Rnf34 (E3 ubiquitin-protein ligase RNF34), Rattus norvegicus [Q6AYH3]

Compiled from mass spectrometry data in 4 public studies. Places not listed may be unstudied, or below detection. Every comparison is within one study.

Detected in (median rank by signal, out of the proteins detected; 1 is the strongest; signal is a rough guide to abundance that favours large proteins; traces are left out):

  neurointermediate lobe of pituitary [#4400 of 7800 (1 study)]
  spinal cord [#4000 of 6000 (2 studies, 3300 to 4800)]

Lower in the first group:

  rat INS-1E insulinoma cells; thapsigargin 200 nM (24 h) vs untreated: 1.4x (n=2)